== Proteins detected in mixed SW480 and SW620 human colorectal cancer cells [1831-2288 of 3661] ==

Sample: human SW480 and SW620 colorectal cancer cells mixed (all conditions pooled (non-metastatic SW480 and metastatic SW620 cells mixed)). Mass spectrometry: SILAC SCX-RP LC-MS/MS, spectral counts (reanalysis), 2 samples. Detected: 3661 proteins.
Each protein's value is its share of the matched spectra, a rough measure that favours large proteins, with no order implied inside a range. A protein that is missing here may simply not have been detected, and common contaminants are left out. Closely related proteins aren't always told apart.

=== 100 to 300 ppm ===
- ABCB1 ATP-dependent translocase ABCB1 [P08183]
- ABHD10 Palmitoyl-protein thioesterase ABHD10, mitochondrial [Q9NUJ1]
- ABHD14B Putative protein-lysine deacylase ABHD14B [Q96IU4]
- ACAP2 Arf-GAP with coiled-coil, ANK repeat and PH domain-containing protein 2 [Q15057]
- ACOX1 Peroxisomal acyl-coenzyme A oxidase 1 [Q15067]
- ADISSP Adipose-secreted signaling protein [Q9GZN8]
- ADSS2 Adenylosuccinate synthetase isozyme 2 [P30520]
- AGO2 Protein argonaute-2 [Q9UKV8]
- ANO1 Anoctamin-1 [Q5XXA6]
- ANP32E Acidic leucine-rich nuclear phosphoprotein 32 family member E [Q9BTT0]
- APOO MICOS complex subunit MIC26 [Q9BUR5]
- ARGLU1 Arginine and glutamate-rich protein 1 [Q9NWB6]
- ARHGAP4 Rho GTPase-activating protein 4 [P98171]
- ARHGEF16 Rho guanine nucleotide exchange factor 16 [Q5VV41]
- ARMC10 Armadillo repeat-containing protein 10 [Q8N2F6]
- ARRB1 Beta-arrestin-1 [P49407]
- ATAD1 Outer mitochondrial transmembrane helix translocase [Q8NBU5]
- ATAD3B ATPase family AAA domain-containing protein 3B [Q5T9A4]
- ATG3 Ubiquitin-like-conjugating enzyme ATG3 [Q9NT62]
- ATP6V1C1 V-type proton ATPase subunit C 1 [P21283]
- ATP6V1H V-type proton ATPase subunit H [Q9UI12]
- BAIAP2 BAR/IMD domain-containing adapter protein 2 [Q9UQB8]
- BCAP29 B-cell receptor-associated protein 29 [Q9UHQ4]
- BCAR1 Breast cancer anti-estrogen resistance protein 1 [P56945]
- BCAT2 Branched-chain-amino-acid aminotransferase, mitochondrial [O15382]
- BPTF Nucleosome-remodeling factor subunit BPTF [Q12830]
- BUD31 Protein BUD31 homolog [P41223]
- C2CD5 C2 domain-containing protein 5 [Q86YS7]
- C9orf78 Splicing factor C9orf78 [Q9NZ63]
- CARHSP1 Calcium-regulated heat-stable protein 1 [Q9Y2V2]
- CBFB Core-binding factor subunit beta [Q13951]
- CCDC12 Coiled-coil domain-containing protein 12 [Q8WUD4]
- CCDC47 PAT complex subunit CCDC47 [Q96A33]
- CCDC51 Mitochondrial potassium channel [Q96ER9]
- CD2BP2 CD2 antigen cytoplasmic tail-binding protein 2 [O95400]
- CDC23 Cell division cycle protein 23 homolog [Q9UJX2]
- CDC40 Pre-mRNA-processing factor 17 [O60508]
- CDK2 Cyclin-dependent kinase 2 [P24941]
- CDKN2AIP CDKN2A-interacting protein [Q9NXV6]
- CFDP1 Craniofacial development protein 1 [Q9UEE9]
- CHDH Choline dehydrogenase, mitochondrial [Q8NE62]
- CHMP4A Charged multivesicular body protein 4a [Q9BY43]
- CHTF18 Chromosome transmission fidelity protein 18 homolog [Q8WVB6]
- CLASP2 CLIP-associating protein 2 [O75122]
- CMIP C-Maf-inducing protein [Q8IY22]
- COLGALT1 Procollagen galactosyltransferase 1 [Q8NBJ5]
- COMT Catechol O-methyltransferase [P21964]
- COPS7A COP9 signalosome complex subunit 7a [Q9UBW8]
- CTBP1 C-terminal-binding protein 1 [Q13363]
- CUL4A Cullin-4A [Q13619]
- CUL5 Cullin-5 [Q93034]
- CUX1 Homeobox protein cut-like 1 [P39880]
- CWC15 Spliceosome-associated protein CWC15 homolog [Q9P013]
- CWC27 Spliceosome-associated protein CWC27 homolog [Q6UX04]
- DDAH1 N(G),N(G)-dimethylarginine dimethylaminohydrolase 1 [O94760]
- DDT D-dopachrome decarboxylase [P30046]
- DDX49 Probable ATP-dependent RNA helicase DDX49 [Q9Y6V7]
- DDX56 Probable ATP-dependent RNA helicase DDX56 [Q9NY93]
- DNAJC19 Mitochondrial import inner membrane translocase subunit TIM14 [Q96DA6]
- DPF2 Zinc finger protein ubi-d4 [Q92785]
- EIF3M Eukaryotic translation initiation factor 3 subunit M [Q7L2H7]
- ELOA Elongin-A [Q14241]
- EMC1 ER membrane protein complex subunit 1 [Q8N766]
- EMG1 Ribosomal RNA small subunit methyltransferase NEP1 [Q92979]
- ENAH Protein enabled homolog [Q8N8S7]
- EPS8 Epidermal growth factor receptor kinase substrate 8 [Q12929]
- ERCC3 General transcription and DNA repair factor IIH helicase/translocase subunit XPB [P19447]
- FAM162A Protein FAM162A [Q96A26]
- FAM98B Protein FAM98B [Q52LJ0]
- FAR1 Fatty acyl-CoA reductase 1 [Q8WVX9]
- FASTKD2 FAST kinase domain-containing protein 2, mitochondrial [Q9NYY8]
- FYCO1 FYVE and coiled-coil domain-containing protein 1 [Q9BQS8]
- GAK Cyclin-G-associated kinase [O14976]
- GALM Galactose mutarotase [Q96C23]
- GATD1 Glutamine amidotransferase-like class 1 domain-containing protein 1 [Q8NB37]
- GCC2 GRIP and coiled-coil domain-containing protein 2 [Q8IWJ2]
- GFUS GDP-L-fucose synthase [Q13630]
- GIT1 ARF GTPase-activating protein GIT1 [Q9Y2X7]
- GJB1 Gap junction beta-1 protein [P08034]
- GMPPA Mannose-1-phosphate guanylyltransferase regulatory subunit alpha [Q96IJ6]
- GNAI1 Guanine nucleotide-binding protein G(i) subunit alpha-1 [P63096]
- GNL2 Nucleolar GTP-binding protein 2 [Q13823]
- GNPDA1 Glucosamine-6-phosphate deaminase 1 [P46926]
- GOLGA3 Golgin subfamily A member 3 [Q08378]
- GOLIM4 Golgi integral membrane protein 4 [O00461]
- GPC1 Glypican-1 [P35052]
- GPHN Gephyrin [Q9NQX3]
- GPX1 Glutathione peroxidase 1 [P07203]
- GPX4 Phospholipid hydroperoxide glutathione peroxidase GPX4 [P36969]
- GRIPAP1 GRIP1-associated protein 1 [Q4V328]
- GSK3B Glycogen synthase kinase-3 beta [P49841]
- HAT1 Histone acetyltransferase type B catalytic subunit [O14929]
- HBS1L HBS1-like protein [Q9Y450]
- HDAC1 Histone deacetylase 1 [Q13547]
- HEATR3 HEAT repeat-containing protein 3 [Q7Z4Q2]
- HEBP1 Heme-binding protein 1 [Q9NRV9]
- HGS Hepatocyte growth factor-regulated tyrosine kinase substrate [O14964]
- HINT2 Adenosine 5'-monophosphoramidase HINT2 [Q9BX68]
- HKDC1 Hexokinase HKDC1 [Q2TB90]
- HLA-C HLA class I histocompatibility antigen, C alpha chain [P10321]
- HTATIP2 Protein HTATIP2 [Q9BUP3]
- IDI1 Isopentenyl-diphosphate Delta-isomerase 1 [Q13907]
- ILVBL 2-hydroxyacyl-CoA lyase 2 [A1L0T0]
- IMP3 U3 small nucleolar ribonucleoprotein protein IMP3 [Q9NV31]
- IMPA1 Inositol monophosphatase 1 [P29218]
- IQGAP2 Ras GTPase-activating-like protein IQGAP2 [Q13576]
- IRGQ Immunity-related GTPase family Q protein [Q8WZA9]
- ITGA2 Integrin alpha-2 [P17301]
- ITPR3 Inositol 1,4,5-trisphosphate-gated calcium channel ITPR3 [Q14573]
- KDM1A Lysine-specific histone demethylase 1A [O60341]
- KIAA1143 Uncharacterized protein KIAA1143 [Q96AT1]
- KMT2A Histone-lysine N-methyltransferase 2A [Q03164]
- KPNA3 Importin subunit alpha-4 [O00505]
- KTI12 Protein KTI12 homolog [Q96EK9]
- L1RE1 LINE-1 retrotransposable element ORF1 protein [Q9UN81]
- LANCL2 LanC-like protein 2 [Q9NS86]
- LCK Tyrosine-protein kinase Lck [P06239]
- LMCD1 LIM and cysteine-rich domains protein 1 [Q9NZU5]
- LSM3 U6 snRNA-associated Sm-like protein LSm3 [P62310]
- MAD1L1 Mitotic spindle assembly checkpoint protein MAD1 [Q9Y6D9]
- MAP2K1 Dual specificity mitogen-activated protein kinase kinase 1 [Q02750]
- MAP7D2 MAP7 domain-containing protein 2 [Q96T17]
- MAPK13 Mitogen-activated protein kinase 13 [O15264]
- MAPK14 Mitogen-activated protein kinase 14 [Q16539]
- MAX Protein max [P61244]
- ME1 NADP-dependent malic enzyme [P48163]
- MECP2 Methyl-CpG-binding protein 2 [P51608]
- METTL3 N(6)-adenosine-methyltransferase catalytic subunit METTL3 [Q86U44]
- MFAP1 Microfibrillar-associated protein 1 [P55081]
- MIA2 Melanoma inhibitory activity protein 2 [Q96PC5]
- MIA3 Transport and Golgi organization protein 1 homolog [Q5JRA6]
- MMS19 MMS19 nucleotide excision repair protein homolog [Q96T76]
- MPI Mannose-6-phosphate isomerase [P34949]
- MPST 3-mercaptopyruvate sulfurtransferase [P25325]
- MRPL38 Large ribosomal subunit protein mL38 [Q96DV4]
- MRPL4 Large ribosomal subunit protein uL4m [Q9BYD3]
- MRPL40 Large ribosomal subunit protein mL40 [Q9NQ50]
- MRPL46 Large ribosomal subunit protein mL46 [Q9H2W6]
- MRPL48 Large ribosomal subunit protein mL48 [Q96GC5]
- MRPL53 Large ribosomal subunit protein mL53 [Q96EL3]
- MRPS25 Small ribosomal subunit protein mS25 [P82663]
- MRPS5 Small ribosomal subunit protein uS5m [P82675]
- MT-ATP8 ATP synthase F(0) complex subunit 8 [P03928]
- MTHFD2 Bifunctional methylenetetrahydrofolate dehydrogenase/cyclohydrolase, mitochondrial [P13995]
- MVK Mevalonate kinase [Q03426]
- MYO15B Unconventional myosin-XVB [Q96JP2]
- NAGK N-acetyl-D-glucosamine kinase [Q9UJ70]
- NAXD ATP-dependent (S)-NAD(P)H-hydrate dehydratase [Q8IW45]
- NCAPD3 Condensin-2 complex subunit D3 [P42695]
- NDFIP1 NEDD4 family-interacting protein 1 [Q9BT67]
- NDRG3 Protein NDRG3 [Q9UGV2]
- NELFB Negative elongation factor B [Q8WX92]
- NFS1 Cysteine desulfurase [Q9Y697]
- NMD3 60S ribosomal export protein NMD3 [Q96D46]
- NOB1 RNA-binding protein NOB1 [Q9ULX3]
- NOC4L Nucleolar complex protein 4 homolog [Q9BVI4]
- NOL8 Nucleolar protein 8 [Q76FK4]
- NOM1 Nucleolar MIF4G domain-containing protein 1 [Q5C9Z4]
- NOSIP Nitric oxide synthase-interacting protein [Q9Y314]
- NUP43 Nucleoporin Nup43 [Q8NFH3]
- NUP54 Nucleoporin p54 [Q7Z3B4]
- NUP85 Nuclear pore complex protein Nup85 [Q9BW27]
- OCIAD1 OCIA domain-containing protein 1 [Q9NX40]
- OTUD6B Deubiquitinase OTUD6B [Q8N6M0]
- PAPOLA Poly(A) polymerase alpha [P51003]
- PCYOX1 Prenylcysteine oxidase 1 [Q9UHG3]
- PFDN1 Prefoldin subunit 1 [O60925]
- PFDN5 Prefoldin subunit 5 [Q99471]
- PFN2 Profilin-2 [P35080]
- PITHD1 PITH domain-containing protein 1 [Q9GZP4]
- PITPNA Phosphatidylinositol transfer protein alpha isoform [Q00169]
- PML Protein PML [P29590]
- POFUT1 GDP-fucose protein O-fucosyltransferase 1 [Q9H488]
- POLDIP2 Polymerase delta-interacting protein 2 [Q9Y2S7]
- PPIG Peptidyl-prolyl cis-trans isomerase G [Q13427]
- PPP1R13L RelA-associated inhibitor [Q8WUF5]
- PPP6C Serine/threonine-protein phosphatase 6 catalytic subunit [O00743]
- PPWD1 Peptidylprolyl isomerase domain and WD repeat-containing protein 1 [Q96BP3]
- PQBP1 Polyglutamine-binding protein 1 [O60828]
- PRKCB Protein kinase C beta type [P05771]
- PRPSAP2 Phosphoribosyl pyrophosphate synthase-associated protein 2 [O60256]
- PSMB7 Proteasome subunit beta type-7 [Q99436]
- PSMD8 26S proteasome non-ATPase regulatory subunit 8 [P48556]
- PSMG1 Proteasome assembly chaperone 1 [O95456]
- PURB Transcriptional regulator protein Pur-beta [Q96QR8]
- PXN Paxillin [P49023]
- QTRT2 Queuine tRNA-ribosyltransferase accessory subunit 2 [Q9H974]
- RAB9A Ras-related protein Rab-9A [P51151]
- RABEP1 Rab GTPase-binding effector protein 1 [Q15276]
- RABL6 Rab-like protein 6 [Q3YEC7]
- RAD23B UV excision repair protein RAD23 homolog B [P54727]
- RALB Ras-related protein Ral-B [P11234]
- RAMAC RNA guanine-N7 methyltransferase activating subunit [Q9BTL3]
- RCN2 Reticulocalbin-2 [Q14257]
- REPIN1 DNA-binding protein REPIN1 [Q9BWE0]
- REXO2 Oligoribonuclease, mitochondrial [Q9Y3B8]
- RFC2 Replication factor C subunit 2 [P35250]
- RFC5 Replication factor C subunit 5 [P40937]
- RHOT2 Mitochondrial Rho GTPase 2 [Q8IXI1]
- RNPS1 RNA-binding protein with serine-rich domain 1 [Q15287]
- RPL34 Large ribosomal subunit protein eL34 [P49207]
- RPP30 Ribonuclease P protein subunit p30 [P78346]
- RPS15 Small ribosomal subunit protein uS19 [P62841]
- RPS6KA3 Ribosomal protein S6 kinase alpha-3 [P51812]
- RRP15 RRP15-like protein [Q9Y3B9]
- SCARB2 Lysosome membrane protein 2 [Q14108]
- SCCPDH Saccharopine dehydrogenase-like oxidoreductase [Q8NBX0]
- SEC13 Protein SEC13 homolog [P55735]
- SEPHS1 Selenide, water dikinase 1 [P49903]
- SF3B5 Splicing factor 3B subunit 5 [Q9BWJ5]
- SKIC3 Superkiller complex protein 3 [Q6PGP7]
- SKIC8 Superkiller complex protein 8 [Q9GZS3]
- SLC25A1 Tricarboxylate transport protein, mitochondrial [P53007]
- SLC25A10 Mitochondrial dicarboxylate carrier [Q9UBX3]
- SLC30A1 Proton-coupled zinc antiporter SLC30A1 [Q9Y6M5]
- SLC4A1AP Kanadaptin [Q9BWU0]
- SMARCA1 SWI/SNF-related matrix-associated actin-dependent regulator of chromatin subfamily A member 1 [P28370]
- SMS Spermine synthase [P52788]
- SNRPB Small nuclear ribonucleoprotein-associated proteins B and B' [P14678]
- SNRPC U1 small nuclear ribonucleoprotein C [P09234]
- SNRPD3 Small nuclear ribonucleoprotein Sm D3 [P62318]
- SNX8 Sorting nexin-8 [Q9Y5X2]
- SRPK1 SRSF protein kinase 1 [Q96SB4]
- STX8 Syntaxin-8 [Q9UNK0]
- SURF6 Surfeit locus protein 6 [O75683]
- TACO1 Translational activator of cytochrome c oxidase 1 [Q9BSH4]
- TBL1XR1 F-box-like/WD repeat-containing protein TBL1XR1 [Q9BZK7]
- TCF20 Transcription factor 20 [Q9UGU0]
- TERF2IP Telomeric repeat-binding factor 2-interacting protein 1 [Q9NYB0]
- TIGAR Fructose-2,6-bisphosphatase TIGAR [Q9NQ88]
- TMED7 Transmembrane emp24 domain-containing protein 7 [Q9Y3B3]
- TOE1 Target of EGR1 protein 1 [Q96GM8]
- TOR1AIP1 Torsin-1A-interacting protein 1 [Q5JTV8]
- TPD52 Tumor protein D52 [P55327]
- TPM2 Tropomyosin beta chain [P07951]
- TPPP3 Tubulin polymerization-promoting protein family member 3 [Q9BW30]
- TRIP11 Thyroid receptor-interacting protein 11 [Q15643]
- TSFM Elongation factor Ts, mitochondrial [P43897]
- TSNAX Translin-associated protein X [Q99598]
- TXLNG Gamma-taxilin [Q9NUQ3]
- TXNRD2 Thioredoxin reductase 2, mitochondrial [Q9NNW7]
- UBE2V2 Ubiquitin-conjugating enzyme E2 variant 2 [Q15819]
- UBFD1 Ubiquitin domain-containing protein UBFD1 [O14562]
- UBQLN1 Ubiquilin-1 [Q9UMX0]
- UBR7 Putative E3 ubiquitin-protein ligase UBR7 [Q8N806]
- UNC45A Protein unc-45 homolog A [Q9H3U1]
- UPP1 Uridine phosphorylase 1 [Q16831]
- VAC14 Protein VAC14 homolog [Q08AM6]
- VDAC3 Non-selective voltage-gated ion channel VDAC3 [Q9Y277]
- VPS11 Vacuolar protein sorting-associated protein 11 homolog [Q9H270]
- VPS45 Vacuolar protein sorting-associated protein 45 [Q9NRW7]
- WDR11 WD repeat-containing protein 11 [Q9BZH6]
- WDR4 tRNA (guanine-N(7)-)-methyltransferase non-catalytic subunit WDR4 [P57081]
- WDR81 WD repeat-containing protein 81 [Q562E7]
- YTHDF2 YTH domain-containing family protein 2 [Q9Y5A9]
- YY1 Transcriptional repressor protein YY1 [P25490]
- ZC3H18 Zinc finger CCCH domain-containing protein 18 [Q86VM9]
- ZC3HAV1L Zinc finger CCCH-type antiviral protein 1-like [Q96H79]
- ZCCHC8 Zinc finger CCHC domain-containing protein 8 [Q6NZY4]
- ZFP91 E3 ubiquitin-protein ligase ZFP91 [Q96JP5]
- ZNF512 Zinc finger protein 512 [Q96ME7]
- ZNF622 Cytoplasmic 60S subunit biogenesis factor ZNF622 [Q969S3]

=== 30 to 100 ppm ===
- AAMP Angio-associated migratory cell protein [Q13685]
- ABCF3 ATP-binding cassette sub-family F member 3 [Q9NUQ8]
- ABRACL Costars family protein ABRACL [Q9P1F3]
- ACO1 Cytoplasmic aconitate hydratase [P21399]
- ADD3 Gamma-adducin [Q9UEY8]
- ADPGK ADP-dependent glucokinase [Q9BRR6]
- AHNAK2 Protein AHNAK2 [Q8IVF2]
- APOBEC3G DNA dC->dU-editing enzyme APOBEC-3G [Q9HC16]
- ARF6 ADP-ribosylation factor 6 [P62330]
- ARHGEF12 Rho guanine nucleotide exchange factor 12 [Q9NZN5]
- ARL6IP4 ADP-ribosylation factor-like protein 6-interacting protein 4 [Q66PJ3]
- ARMT1 Damage-control phosphatase ARMT1 [Q9H993]
- ATG16L1 Autophagy-related protein 16-1 [Q676U5]
- AXL Tyrosine-protein kinase receptor UFO [P30530]
- BOD1L1 Biorientation of chromosomes in cell division protein 1-like 1 [Q8NFC6]
- BRCC3 Lys-63-specific deubiquitinase BRCC36 [P46736]
- BROX BRO1 domain-containing protein BROX [Q5VW32]
- BTF3L4 Transcription factor BTF3 homolog 4 [Q96K17]
- BUD23 18S rRNA (guanine-N(7))-methyltransferase [O43709]
- CAMSAP3 Calmodulin-regulated spectrin-associated protein 3 [Q9P1Y5]
- CASK Peripheral plasma membrane protein CASK [O14936]
- CCDC137 Coiled-coil domain-containing protein 137 [Q6PK04]
- CCNL1 Cyclin-L1 [Q9UK58]
- CD44 CD44 antigen [P16070]
- CD81 CD81 antigen [P60033]
- CISD1 CDGSH iron-sulfur domain-containing protein 1 [Q9NZ45]
- CKB Creatine kinase B-type [P12277]
- CLASP1 CLIP-associating protein 1 [Q7Z460]
- CLPB Mitochondrial disaggregase [Q9H078]
- CLPX ATP-dependent clpX-like chaperone, mitochondrial [O76031]
- CNN3 Calponin-3 [Q15417]
- CNOT3 CCR4-NOT transcription complex subunit 3 [O75175]
- COPS5 COP9 signalosome complex subunit 5 [Q92905]
- COX6C Cytochrome c oxidase subunit 6C [P09669]
- COX7A2 Cytochrome c oxidase subunit 7A2, mitochondrial [P14406]
- CRMP1 Dihydropyrimidinase-related protein 1 [Q14194]
- CTBP2 C-terminal-binding protein 2 [P56545]
- CTSB Cathepsin B [P07858]
- CTSZ Cathepsin Z [Q9UBR2]
- CUL2 Cullin-2 [Q13617]
- CYB5A Cytochrome b5 [P00167]
- DAP3 Small ribosomal subunit protein mS29 [P51398]
- DCXR L-xylulose reductase [Q7Z4W1]
- DNAJB6 DnaJ homolog subfamily B member 6 [O75190]
- DNAJC5 DnaJ homolog subfamily C member 5 [Q9H3Z4]
- DOCK7 Dedicator of cytokinesis protein 7 [Q96N67]
- DOHH Deoxyhypusine hydroxylase [Q9BU89]
- DPP9 Dipeptidyl peptidase 9 [Q86TI2]
- DPY30 Protein dpy-30 homolog [Q9C005]
- ECHDC1 Ethylmalonyl-CoA decarboxylase [Q9NTX5]
- EEF1A2 Elongation factor 1-alpha 2 [Q05639]
- EEF1E1 Eukaryotic translation elongation factor 1 epsilon-1 [O43324]
- EEFSEC Selenocysteine-specific elongation factor [P57772]
- EEPD1 Endonuclease/exonuclease/phosphatase family domain-containing protein 1 [Q7L9B9]
- EIF2B1 Translation initiation factor eIF2B subunit alpha [Q14232]
- EIF4A2 Eukaryotic initiation factor 4A-II [Q14240]
- EIF4EBP1 Eukaryotic translation initiation factor 4E-binding protein 1 [Q13541]
- ERLIN2 Erlin-2 [O94905]
- ERMP1 Endoplasmic reticulum metallopeptidase 1 [Q7Z2K6]
- ETHE1 Persulfide dioxygenase ETHE1, mitochondrial [O95571]
- EXOC3 Exocyst complex component 3 [O60645]
- EXOSC1 Exosome complex component CSL4 [Q9Y3B2]
- EXOSC4 Exosome complex component RRP41 [Q9NPD3]
- EXOSC8 Exosome complex component RRP43 [Q96B26]
- FASTKD5 FAST kinase domain-containing protein 5, mitochondrial [Q7L8L6]
- FERMT2 Fermitin family homolog 2 [Q96AC1]
- FHL3 Four and a half LIM domains protein 3 [Q13643]
- FMR1 Fragile X messenger ribonucleoprotein 1 [Q06787]
- GABARAPL2 Gamma-aminobutyric acid receptor-associated protein-like 2 [P60520]
- GMFB Glia maturation factor beta [P60983]
- GNA13 Guanine nucleotide-binding protein subunit alpha-13 [Q14344]
- GNG12 Guanine nucleotide-binding protein G(I)/G(S)/G(O) subunit gamma-12 [Q9UBI6]
- GSR Glutathione reductase, mitochondrial [P00390]
- GTF3C2 General transcription factor 3C polypeptide 2 [Q8WUA4]
- HACD2 Very-long-chain (3R)-3-hydroxyacyl-CoA dehydratase 2 [Q6Y1H2]
- HDAC2 Histone deacetylase 2 [Q92769]
- HEXB Beta-hexosaminidase subunit beta [P07686]
- HIBADH 3-hydroxyisobutyrate dehydrogenase, mitochondrial [P31937]
- HMBS Porphobilinogen deaminase [P08397]
- INTS13 Integrator complex subunit 13 [Q9NVM9]
- IRAK1 Interleukin-1 receptor-associated kinase 1 [P51617]
- ITGAV Integrin alpha-V [P06756]
- KIDINS220 Kinase D-interacting substrate of 220 kDa [Q9ULH0]
- KRI1 Protein KRI1 homolog [Q8N9T8]
- LARP4B La-related protein 4B [Q92615]
- LRRC40 Leucine-rich repeat-containing protein 40 [Q9H9A6]
- LRWD1 Leucine-rich repeat and WD repeat-containing protein 1 [Q9UFC0]
- LSM14A Protein LSM14 homolog A [Q8ND56]
- LUC7L Putative RNA-binding protein Luc7-like 1 [Q9NQ29]
- LYPLAL1 Lysophospholipase-like protein 1 [Q5VWZ2]
- MAOB Amine oxidase [flavin-containing] B [P27338]
- MARK3 MAP/microtubule affinity-regulating kinase 3 [P27448]
- MED4 Mediator of RNA polymerase II transcription subunit 4 [Q9NPJ6]
- METAP1 Methionine aminopeptidase 1 [P53582]
- MGST1 Microsomal glutathione S-transferase 1 [P10620]
- MRPS11 Small ribosomal subunit protein uS11m [P82912]
- MRPS2 Small ribosomal subunit protein uS2m [Q9Y399]
- MRRF Ribosome-recycling factor, mitochondrial [Q96E11]
- MYCBP2 E3 ubiquitin-protein ligase MYCBP2 [O75592]
- MYEF2 Myelin expression factor 2 [Q9P2K5]
- MYL12A Myosin regulatory light chain 12A [P19105]
- NADK2 NAD kinase 2, mitochondrial [Q4G0N4]
- NCBP2 Nuclear cap-binding protein subunit 2 [P52298]
- NDUFA5 NADH dehydrogenase [ubiquinone] 1 alpha subcomplex subunit 5 [Q16718]
- NDUFA7 NADH dehydrogenase [ubiquinone] 1 alpha subcomplex subunit 7 [O95182]
- NDUFS6 NADH dehydrogenase [ubiquinone] iron-sulfur protein 6, mitochondrial [O75380]
- NFKB1 Nuclear factor NF-kappa-B p105 subunit [P19838]
- NHLRC2 NHL repeat-containing protein 2 [Q8NBF2]
- NOL7 U3 small nucleolar RNA-associated protein NOL7 [Q9UMY1]
- NT5C 5'(3')-deoxyribonucleotidase, cytosolic type [Q8TCD5]
- NUP58 Nucleoporin p58/p45 [Q9BVL2]
- NVL Nuclear valosin-containing protein-like [O15381]
- OGFOD1 Prolyl 3-hydroxylase OGFOD1 [Q8N543]
- PARD6B Partitioning defective 6 homolog beta [Q9BYG5]
- PARN Poly(A)-specific ribonuclease PARN [O95453]
- PCCA Propionyl-CoA carboxylase alpha chain, mitochondrial [P05165]
- PDCD6 Programmed cell death protein 6 [O75340]
- PDPR Pyruvate dehydrogenase phosphatase regulatory subunit, mitochondrial [Q8NCN5]
- PEX19 Peroxisomal biogenesis factor 19 [P40855]
- PGRMC1 Membrane-associated progesterone receptor component 1 [O00264]
- PHF5A PHD finger-like domain-containing protein 5A [Q7RTV0]
- PIK3C2A Phosphatidylinositol 4-phosphate 3-kinase C2 domain-containing subunit alpha [O00443]
- PIN4 Peptidyl-prolyl cis-trans isomerase NIMA-interacting 4 [Q9Y237]
- PLOD1 Procollagen-lysine,2-oxoglutarate 5-dioxygenase 1 [Q02809]
- PMVK Phosphomevalonate kinase [Q15126]
- POLD3 DNA polymerase delta subunit 3 [Q15054]
- POLR1B DNA-directed RNA polymerase I subunit RPA2 [Q9H9Y6]
- PPP6R1 Serine/threonine-protein phosphatase 6 regulatory subunit 1 [Q9UPN7]
- PRCC Proline-rich protein PRCC [Q92733]
- PRKACB cAMP-dependent protein kinase catalytic subunit beta [P22694]
- PRKCD Protein kinase C delta type [Q05655]
- PSAP Prosaposin [P07602]
- PSMA7 Proteasome subunit alpha type-7 [O14818]
- PSME4 Proteasome activator complex subunit 4 [Q14997]
- PTBP3 Polypyrimidine tract-binding protein 3 [O95758]
- PTP4A2 Protein tyrosine phosphatase type IVA 2 [Q12974]
- PTPN12 Tyrosine-protein phosphatase non-receptor type 12 [Q05209]
- PTTG1IP Pituitary tumor-transforming gene 1 protein-interacting protein [P53801]
- PWP2 Periodic tryptophan protein 2 homolog [Q15269]
- RAB35 Ras-related protein Rab-35 [Q15286]
- RBM34 RNA-binding protein 34 [P42696]
- RCC1L RCC1-like G exchanging factor-like protein [Q96I51]
- RNASEH2A Ribonuclease H2 subunit A [O75792]
- RRAS2 Ras-related protein R-Ras2 [P62070]
- SCLY Selenocysteine lyase [Q96I15]
- SCRIB Protein scribble homolog [Q14160]
- SCYL1 N-terminal kinase-like protein [Q96KG9]
- SCYL2 SCY1-like protein 2 [Q6P3W7]
- SERINC3 Serine incorporator 3 [Q13530]
- SH3BP1 SH3 domain-binding protein 1 [Q9Y3L3]
- SLC7A1 High affinity cationic amino acid transporter 1 [P30825]
- SMAD3 Mothers against decapentaplegic homolog 3 [P84022]
- SMARCD1 SWI/SNF-related matrix-associated actin-dependent regulator of chromatin subfamily D member 1 [Q96GM5]
- SMARCE1 SWI/SNF-related matrix-associated actin-dependent regulator of chromatin subfamily E member 1 [Q969G3]
- SNX27 Sorting nexin-27 [Q96L92]
- SPINT2 Kunitz-type protease inhibitor 2 [O43291]
- SPOUT1 28S rRNA (uridine-N(3))-methyltransferase [Q5T280]
- SREK1 Splicing regulatory glutamine/lysine-rich protein 1 [Q8WXA9]
- SRI Sorcin [P30626]
- SRSF10 Serine/arginine-rich splicing factor 10 [O75494]
- SRSF4 Serine/arginine-rich splicing factor 4 [Q08170]
- SSBP1 Single-stranded DNA-binding protein, mitochondrial [Q04837]
- STRN4 Striatin-4 [Q9NRL3]
- STX12 Syntaxin-12 [Q86Y82]
- STX3 Syntaxin-3 [Q13277]
- STX4 Syntaxin-4 [Q12846]
- STXBP1 Syntaxin-binding protein 1 [P61764]
- SUMO3 Small ubiquitin-related modifier 3 [P55854]
- SYNJ2BP Synaptojanin-2-binding protein [P57105]
- TEX10 Testis-expressed protein 10 [Q9NXF1]
- THEM6 Protein THEM6 [Q8WUY1]
- THOC1 THO complex subunit 1 [Q96FV9]
- THOC3 THO complex subunit 3 [Q96J01]
- THOC6 THO complex subunit 6 [Q86W42]
- THUMPD1 THUMP domain-containing protein 1 [Q9NXG2]
- TIMM9 Mitochondrial import inner membrane translocase subunit Tim9 [Q9Y5J7]
- TMEM165 Putative divalent cation/proton antiporter TMEM165 [Q9HC07]
- TMEM33 Transmembrane protein 33 [P57088]
- TMX1 Thioredoxin-related transmembrane protein 1 [Q9H3N1]
- TNIK TRAF2 and NCK-interacting protein kinase [Q9UKE5]
- TUBG2 Tubulin gamma-2 chain [Q9NRH3]
- TUT7 Terminal uridylyltransferase 7 [Q5VYS8]
- UBXN1 UBX domain-containing protein 1 [Q04323]
- UBXN4 UBX domain-containing protein 4 [Q92575]
- UIMC1 BRCA1-A complex subunit RAP80 [Q96RL1]
- UQCRFS1 Cytochrome b-c1 complex subunit Rieske, mitochondrial [P47985]
- URB1 Nucleolar pre-ribosomal-associated protein 1 [O60287]
- UTP3 Something about silencing protein 10 [Q9NQZ2]
- UTP6 U3 small nucleolar RNA-associated protein 6 homolog [Q9NYH9]
- VIRMA Protein virilizer homolog [Q69YN4]
- VPS13C Intermembrane lipid transfer protein VPS13C [Q709C8]
- VPS26A Vacuolar protein sorting-associated protein 26A [O75436]
- VPS52 Vacuolar protein sorting-associated protein 52 homolog [Q8N1B4]
- WTAP Pre-mRNA-splicing regulator WTAP [Q15007]
- ZFP36L1 mRNA decay activator protein ZFP36L1 [Q07352]
- ZFPL1 Zinc finger protein-like 1 [O95159]